Gallus gallus Thioredoxin domain-containing protein 12 (TXNDC12)

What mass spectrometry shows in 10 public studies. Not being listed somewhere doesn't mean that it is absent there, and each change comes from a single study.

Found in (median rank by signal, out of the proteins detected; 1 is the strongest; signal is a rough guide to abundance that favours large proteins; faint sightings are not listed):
midbrain: rank 240 of 5800 (1 study)
brain: rank 500 of 6300 (1 study)
liver: rank 550 of 3300 (2 studies, 320 to 780)
chondrogenic micromass culture: rank 850 of 5900 (1 study)
skeletal muscle: rank 370 of 1000 (1 study)
DT40 cells: rank 1700 of 5100 (2 studies, 1100 to 2400)
embryonic fibroblasts: rank 1300 of 2300 (1 study)
bursa of Fabricius (Gallus gallus with Reticuloendotheliosis virus): rank 3500 of 5600 (1 study)

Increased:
day 15 vs day 1 of chondrogenic culture — chondrogenic micromass cultures from chicken embryonic limb bud chondroprogenitor cells — 1.6x (n=3)
day 6 vs day 1 of chondrogenic culture — chondrogenic micromass cultures from chicken embryonic limb bud chondroprogenitor cells — 1.7x (n=3)

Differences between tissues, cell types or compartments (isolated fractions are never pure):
migrasomes (collagen) vs cell body — Gallus gallus embryo cells — 2.6x higher (n=3)
migrasomes (trypsin) vs cell body — Gallus gallus embryo cells — 2.4x higher (n=2)